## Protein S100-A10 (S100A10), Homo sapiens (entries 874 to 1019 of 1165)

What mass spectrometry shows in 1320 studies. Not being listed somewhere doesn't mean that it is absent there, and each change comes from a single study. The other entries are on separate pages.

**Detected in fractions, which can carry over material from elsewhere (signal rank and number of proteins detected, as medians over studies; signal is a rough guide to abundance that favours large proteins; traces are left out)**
colorectal cancer organoids, culture medium [no. 910 of 3700 (1 study)]
HCT116 cells, mitochondria [no. 800 of 2700 (1 study)]
KM12L4a cells, culture medium [no. 810 of 2700 (1 study)]
MRC-5 cells, membranes [no. 820 of 2800 (1 study)]
myoblasts, membranes [no. 880 of 3000 (1 study)]
fibroblasts, nucleus [no. 1400 of 6600 (1 study)]
HCT116 cells, cytoplasm [no. 960 of 3200 (1 study)]
spinal cord, synaptoneurosomes [no. 1300 of 5500 (1 study)]
fibroblasts, nucleus (Homo sapiens with Murine respirovirus) [no. 1500 of 6600 (1 study)]
lung cancer cell lines, culture medium [no. 1200 of 4100 (1 study)]

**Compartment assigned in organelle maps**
cytoplasm [MRC-5 cells, fibroblasts]

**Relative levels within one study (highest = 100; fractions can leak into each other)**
kidney cancer cell lines 100, upper aerodigestive tract cancer cell lines 93, pancreas cancer cell lines 88, central nervous system cancer cell lines 70, down to haematopoietic and lymphoid cancer cell lines 10
HBMEC/ciB cells plasma membrane 100, hCMEC/D3 cells plasma membrane 74, HBMEC/ciB cells crude membranes 50, hCMEC/D3 cells crude membranes 38
HCC70 cells 100, HCC1954 cells 96, HCC1187 cells 63, BT-549 cells 53, down to LCC2 cells 30
HCC1143 cells 100, BT-20 cells 93, MDA-MB-157 cells 73, HCC38 cells 59, down to MCF7 cells 29
HCC1599 cells 100, MDA-MB-231 cells 96, MDA-MB-468 cells 83, SUM185PE cells 80, down to MDA-MB-453 cells 29
hepatic stellate cells 100, Kupffer cells 90, liver sinusoidal endothelial cells 89, hepatocytes 14
foreskin fibroblasts 100, induced pluripotent stem cells 29, embryoid bodies 26
HT-29 cells 100, RKO cells 20, induced pluripotent stem cells 15
foreskin fibroblasts 100, embryoid bodies 37, embryonic stem cells 27
foreskin fibroblasts 100, embryoid bodies 94, embryonic stem cells 48
dermis 100, subcutis 64, epidermis 8, stratum corneum 5
dermal fibroblasts extracellular vesicles 100, adipose-derived mesenchymal stromal cells extracellular vesicles 92, adipose-derived mesenchymal stromal cells culture medium 22, dermal fibroblasts culture medium 7
Mono-Mac-6 cells 100, NB4 cells 82, MM1 cells 70, THP-1 cells 65, down to OCI-AML3 cells 12
RPMI-7951 cells 100, SK-MEL-3 cells 71, G-361 cells 27, A375 cells 25, down to SH-4 cells 14
TALL-104 cells 100, SEM cells 98, CCRF-HSB-2 cells 90, KOPN-8 cells 51, down to ALL-SIL cells 6
SU.86.86 cells 100, KYSE-270 cells 77
AsPC-1 cells 100, Hs 766T cells 52, PL45 cells 42, MIA PaCa-2 cells 18
foreskin fibroblasts 100, 2102Ep cells 12, embryonic stem cells 5
Caco-2 cells membranes 100, PNT2 cells membranes 37, SK-BR-3 cells membranes 6
MKN cells 100, HFE cells 55, NUGC cells 5
fractions of trophectoderm stem cells: extracellular vesicles 100, whole 23, nanovesicles 18
CAL-33 cells 100, SK-N-AS cells 46, HEK293T cells 4, Jurkat cells 1
SNU-387 cells 100, SNU-182 cells 93, HuH-1 cells 63, HLF cells 58, down to HepG2 cells 1
NCI-H1975 cells 100, NCI-H2030 cells 92, SK-MEL-147 cells 83, MCF7 cells 83, down to Jurkat cells 3
SW1990 cells 100, PANC-1 cells 83, AsPC-1 cells 82, Panc 10.05 cells 73, down to MIA PaCa-2 cells 23
SNU-387 cells 100, SNU-182 cells 95, HuH-1 cells 65, HLF cells 59, down to HepG2 cells 1
SH-SY5Y cells 100, NBL-S cells 57, NLF cells 12
GIN31 cells 100, astrocytes 59, GIN8 cells 38, GIN28 cells 29
pancreatic stellate cells 100, PANC-1 and stellate cell co-culture 36, PANC-1 cells 35
KURAMOCHI cells 100, NIH:OVCAR-3 cells 35, SK-OV-3 cells 35, CaOV3 cells 21, down to ES-2 cells 2
MCF-12F cells mitochondria 100, MDA-MB-231 cells mitochondria 97, T47D cells mitochondria 40
MCF10A cells 100, MDA-MB-231 cells 52, BT-549 cells 22
fractions of MDA-MB-231 cells: motile vesicles 100, large extracellular vesicles 56, blebbisomes 53, small extracellular vesicles 32

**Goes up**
6 Gy irradiation (48 h) vs untreated, in PBRM1 knockout cells, in human 1BR3-hTERT immortalized fibroblasts: 1.4-fold (n=2)
CR-1-31-B (10 nM, 36 h) vs DMSO, in human A375 melanoma cells: 2.5-fold (n=4)
CR-1-31-B (10 nM, 36 h) vs DMSO, in BRAF-inhibitor-resistant human A375R melanoma cells selected with PLX4032: 1.5-fold (n=4)
BRAF-inhibitor-resistant A375R vs parental A375, both DMSO-treated, in BRAF-inhibitor-resistant human A375R melanoma cells selected with PLX4032 vs human A375 melanoma cells: 1.7-fold (n=4)
actinomycin D + nutlin-3a vs untreated, in human A549 lung carcinoma cells (lysate): 1.9-fold (n=3)
bleomycin (60 ug/mL, 72 h) vs DMSO control, in human A549 lung adenocarcinoma cells: 2.2-fold (n=5)
dexamethasone (1 µM, 48 h) vs untreated, in human A549 lung adenocarcinoma cells: 1.9-fold (n=4)
SARS-CoV-2 infection (24 h) vs mock, in human A549-ACE2 cells: 1.5-fold (n=4)
doxycycline-induced EWSR1-FLI1 knockdown vs untreated, in human A673 Ewing sarcoma cells with doxycycline-inducible EWSR1-FLI1 shRNA: 2.5-fold (n=3)
about 31-33 weeks vs about 20 weeks of gestation, in albumin-depleted amniotic fluid from pregnant women: 1.7-fold (n=7)
term vs second trimester gestation, in extracellular vesicles isolated from human amniotic fluid: 2.2-fold (n=6)
osteogenic induction for 14 days vs growth medium (day 0), mock control cells, in human ASC/TERT1 adipose-derived mesenchymal stem cells carrying an empty vector: 1.7-fold (n=3)
osteogenic induction for 14 days vs growth medium (day 0), control shRNA cells, in human ASC/TERT1 adipose-derived mesenchymal stem cells carrying a control shRNA vector: 1.5-fold (n=3)
SARS-CoV-2 infection vs mock, in primary human brain astrocytes cultured from healthy cortical tissue: 1.6-fold (n=3)
anoxia vs 20% oxygen, in cultured human bone marrow mesenchymal stem cells: 2.4-fold (n=3)
3D culture vs 2D culture, in human C3A hepatocellular carcinoma cells: 2.5-fold (n=3)
1 µM Compound X (18 h) vs DMSO vehicle, in primary human intrahepatic cholangiocytes grown in culture: 1.9-fold (n=3)
3 µM Compound X (18 h) vs DMSO vehicle, in primary human intrahepatic cholangiocytes grown in culture: 1.7-fold (n=3)
differentiated cells vs stem cells, in differentiated epithelial cells of human colon organoids grown in vitro vs stem cells of human colon organoids grown in vitro: 2-fold (n=3)
embryoid body differentiation vs undifferentiated stem cells, in embryoid bodies differentiated from human H9 embryonic stem cells vs human H9 embryonic stem cells: 1.3-fold (n=3)
embryoid body differentiation vs undifferentiated stem cells, in embryoid bodies differentiated from human HS980 embryonic stem cells vs human HS980 embryonic stem cells: 1.9-fold (n=3)
doxycycline-induced EWSR1-ERG knockdown vs untreated, in human EW-3 Ewing sarcoma cells with doxycycline-inducible EWSR1-ERG shRNA: 3.8-fold (n=3)
doxycycline-induced EWSR1-FLI1 knockdown vs untreated, in human EW-7 Ewing sarcoma cells with doxycycline-inducible EWSR1-FLI1 shRNA: 2.2-fold (n=3)
neoplastic parenchyma vs histologically healthy acinar parenchyma, in microdissected parenchymal regions of pancreas from pancreatic ductal adenocarcinoma patients: 2.6-fold (n=9)
cerebral amyloid angiopathy vs non-demented controls (Braak 0-3), in frontal cortex tissue homogenates from human donors: 2.3-fold (n=5)
YRDC knockdown vs control knockdown, both in high threonine medium, in human GSC456 glioblastoma stem cells: 1.6-fold (n=4)
hydrocortisone (2.75 µM, 48 h) vs vehicle, in human H1944 lung adenocarcinoma cells grown after hormone deprivation: 2.4-fold (n=3)
USP18 knockout vs wild type, both treated with IFN, in human HAP1 cells: 2.1-fold (n=3)
IFNα2a vs untreated, in USP18 knockout, in human HAP1 cells: 2.2-fold (n=3)
gefitinib-resistant HCC827/GR vs parental HCC827, in human HCC827 lung adenocarcinoma cells: 1.9-fold (n=3)
COX6B1 knockout vs wild type, in human HEK293 cells: 2.4-fold (n=3)
ATP5F1B knockout vs wild type, in human HEK293 cells: 3.9-fold (n=3)
SDHA knockout vs control, in human HEK293 cells: 2.6-fold (n=3)
chronic heat stress 39 °C for 4 days vs 37 °C, wild type, in human HEK293T cells: 1.8-fold (n=3)
DMAC1 knockout vs wild type, in human HEK293T cells: 1.9-fold (n=3)
NDUFA8 knockout vs wild type, in human HEK293T cells: 1.7-fold (n=3)
NDUFAF1 knockout vs wild type, in human HEK293T cells: 2-fold (n=3)
NDUFAF4 knockout vs wild type, in human HEK293T cells: 1.5-fold (n=3)
NDUFB10 knockout vs wild type, in human HEK293T cells: 1.5-fold (n=3)
14 days on 2D polystyrene vs day 0, in CD34-positive hematopoietic stem cells from mobilized peripheral blood of healthy donors, expanded in vitro: 2.4-fold (n=4)
high-dose deoxynivalenol vs DMSO vehicle, in differentiated human HepaRG hepatocyte-like cells: 1.5-fold (n=4)
day 12 of hepatogenic differentiation vs day 0 undifferentiated, in human induced pluripotent stem cells undergoing hepatogenic differentiation: 12-fold (n=4)
day 12 of HC3X differentiation vs day 0 undifferentiated, in human induced pluripotent stem cells undergoing hepatogenic differentiation: 8.3-fold (n=4)
day 20 of HC3X differentiation vs day 0 undifferentiated, in human induced pluripotent stem cells undergoing hepatogenic differentiation: 8.2-fold (n=4)
HCMV infection (48 h) vs mock, in ZAP knockout cells, in human HFF-1 foreskin fibroblasts: 1.5-fold (n=4)
PHD2 and GSTP1 double knockout vs control, in human HT29 colorectal cancer cells: 1.6-fold (n=3)
replicative senescent vs proliferative, in NP-40-insoluble fraction of human IMR90 lung fibroblasts: 2.4-fold (n=4)
replicative senescent vs proliferative, both ATP-supplemented, in NP-40-insoluble fraction of human IMR90 lung fibroblasts: 1.7-fold (n=4)
Inflachromene (5 days) vs untreated, in proliferative early-passage human IMR90 lung fibroblasts: 1.7-fold (n=3)
induced hepatocytes vs iPSCs, both control, in induced hepatocytes differentiated from human iPSCs in culture vs human induced pluripotent stem cells: 19-fold (n=5)
Ngn2-induced neurons (18 days) vs hiPSCs, in human hiPSC-derived Ngn2-induced neurons vs human hiPSCs: 4.3-fold (n=2)
9 days of differentiation vs undifferentiated iPSCs, in human iPSC-derived NGN2-induced glial-free excitatory neurons (igNeurons) differentiated from iPSCs: 9.7-fold (n=3)
day 21 vs day 15 of differentiation, in human iPSC-derived NGN2-induced glial-free excitatory neurons (igNeurons) differentiated from iPSCs: 2.1-fold (n=3)
day 40 neurons vs undifferentiated iPSCs, in human iPSC-derived NGN2-induced glial-free excitatory neurons (igNeurons) differentiated from iPSCs: 10-fold (n=3)
day 60 vs day 5 of maturation, wild type, in human iPSC-derived cardiomyocytes: 11-fold (n=3)
day 17 of differentiation vs day 0, in human induced pluripotent stem cells differentiated into keratinocytes in culture: 30-fold (n=5)
day 5 vs day 3 of doxycycline-induced NGN3 differentiation, in human NGN3-inducible iPSC-derived neurons (NGN3m line) differentiated in culture: 2.8-fold (n=3)
day 4 of differentiation vs day 0 iPSCs, in human Ff-I01 iPSCs differentiated into hepatocyte-like cells in 2D culture: 4-fold (n=2)
day 7 of differentiation vs day 0 iPSCs, in human Ff-I01 iPSCs differentiated into hepatocyte-like cells in 2D culture: 7.5-fold (n=3)
day 9 of differentiation vs day 0 iPSCs, in human Ff-I01 iPSCs differentiated into hepatocyte-like cells in 2D culture: 8.3-fold (n=3)
day 11 of differentiation vs day 0 iPSCs, in human Ff-I01 iPSCs differentiated into hepatocyte-like cells in 2D culture: 9-fold (n=3); this study has 3 more such comparisons
apical-out suspension culture vs Matrigel culture, both in differentiation medium for 6 days, in human jejunal enteroids derived from adult stem cells: 2.9-fold (n=4)
chronic BRAF-inhibitor resistant vs parental, both DMSO-treated, in human K029A melanoma cells: 1.9-fold (n=3)
differentiation day 1 (24 h) vs proliferating myoblasts (day -1), in immortalized human KM155C25 skeletal muscle satellite cells: 1.3-fold (n=3)
differentiation day 3 (72 h) vs proliferating myoblasts (day -1), in immortalized human KM155C25 skeletal muscle satellite cells: 1.5-fold (n=3)
differentiation day 4 (96 h) vs proliferating myoblasts (day -1), in immortalized human KM155C25 skeletal muscle satellite cells: 1.6-fold (n=3)
hepatocellular carcinoma tumor vs adjacent non-tumor tissue, in liver tissue from patients with hepatocellular carcinoma: 2.3-fold (n=124)
lymphocyte-rich hepatocellular carcinoma vs adjacent normal tissue, in formalin-fixed paraffin-embedded liver tissue from patients with hepatocellular carcinoma: 1.7-fold (n=13)
severe alcohol-related hepatitis vs healthy liver, in RIPA-soluble protein fraction of human liver tissue: 5.3-fold (n=11)
alcohol-related cirrhosis vs healthy liver, in RIPA-soluble protein fraction of human liver tissue: 4.3-fold (n=11)
severe alcohol-related hepatitis vs healthy liver, in RIPA-insoluble protein fraction of human liver tissue: 3.4-fold (n=11)
lung adenocarcinoma vs matched adjacent normal lung, in surgically resected lung tissue from lung adenocarcinoma patients: 2.7-fold (n=22)
CL1-5 cell line vs CL1-0 cell line, in membrane proteins from human lung adenocarcinoma cell lines: 2.4-fold (n=3)
classical Hodgkin lymphoma cells vs germinal centre B cells, in laser-microdissected cells from FFPE lymph node tissue of a patient with composite lymphoma: 2.1-fold (n=4, technical repeats)
M2a vs M1 polarization, both in 2D culture, in human macrophages cultured on type I collagen: 5.9-fold (n=2)
FGF2 (24 h) vs control, in human MCF-7 breast cancer cells: 3-fold (n=3)
FGF4 (24 h) vs control, in human MCF-7 breast cancer cells: 2.4-fold (n=3)
long-term estrogen-deprived (LTED) cells in their own estrogen-free medium vs parental cells in normal medium, in human MCF7 breast cancer cells: 2-fold (n=3)
palbociclib (7 days) vs DMSO, in serum-containing medium, in human MDA-MB-231 breast cancer cells: 1.6-fold (n=2)
palbociclib (7 days) vs DMSO, serum-free medium for the last 24 h, in human MDA-MB-231 breast cancer cells: 1.4-fold (n=3)
palbociclib (7 days) vs DMSO, in serum-free culture medium of human MDA-MB-231 breast cancer cells: 1.4-fold (n=3)
radioresistant vs parental (radiosensitive), in human MDA-MB-231 triple-negative breast cancer cells: 1.8-fold (n=3)
formalin-fixed paraffin-embedded vs fresh frozen preservation, in WHO grade I meningioma tumour tissue from patients: 2.4-fold (n=8)
doxycycline-induced EWSR1-FLI1 knockdown vs untreated, in human MHH-ES-1 Ewing sarcoma cells with doxycycline-inducible EWSR1-FLI1 shRNA: 3.1-fold (n=3)
PMA (96 h) vs untreated, in human MO3.13 oligodendroglial cell line: 1.8-fold (n=3)
RMC-7977 (168 h) vs DMSO, in human PANC-1 pancreatic cancer cells: 2.3-fold (n=3)
pancreatic ductal adenocarcinoma vs normal, in formalin-fixed paraffin-embedded pancreas tissue from people: 3-fold (n=9)
sotorasib (5 days) vs DMSO, in human pancreatic ductal adenocarcinoma cells: 1.5-fold (n=3)
day 59 duct-like organoids vs day 13 pancreatic progenitors, in pancreatic cells differentiated in vitro from human embryonic stem cell line HUES8: 1.5-fold (n=3)
5 uM brequinar (7 days) vs DMSO, in human PaTu-8902 pancreatic cancer cells: 1.9-fold (n=3)
prostate cancer (all five grades pooled) vs benign prostatic hyperplasia, in prostate tissue from men after radical prostatectomy: 1.9-fold (n=5)
doxycycline-induced EWSR1-FLI1 knockdown vs untreated, in human RD-ES Ewing sarcoma cells with doxycycline-inducible EWSR1-FLI1 shRNA: 7.9-fold (n=3)
12 h after enzymatic dissociation vs undissociated monolayer, in human induced pluripotent stem cell-derived retinal pigment epithelium monolayers: 1.7-fold (n=3)
48 h after enzymatic dissociation vs undissociated monolayer, in human induced pluripotent stem cell-derived retinal pigment epithelium monolayers: 2.5-fold (n=3)
RAB18 knockout vs wild type, in human RPE1 cells: 1.5-fold (n=3)
FT671 vs DMSO, undifferentiated, in human SH-SY5Y neuroblastoma cells: 4.7-fold (n=3)
10-fold excess cysteine vs complete medium (24 h), in human SKBR3 cells: 1.6-fold (n=3)
3D culture vs 2D culture, in human SK-HEP-1 hepatocellular carcinoma cells: 1.6-fold (n=4)
sham-irradiated cultures at 7 days vs 1 day, in 3D aggregates of human embryonic stem cell-derived cardiomyocytes (H9 line), 60 days old: 1.6-fold (n=5)
MZ1-resistant vs parental, in human SUM159 breast cancer cells: 3.2-fold (n=4)
oxaliplatin vs untreated, both with OGT knockdown, in human SW620 colorectal cancer cells: 2.8-fold (n=3)
doxycycline-induced EWSR1-FLI1 knockdown vs untreated, in human TC-32 Ewing sarcoma cells with doxycycline-inducible EWSR1-FLI1 shRNA: 2.7-fold (n=3)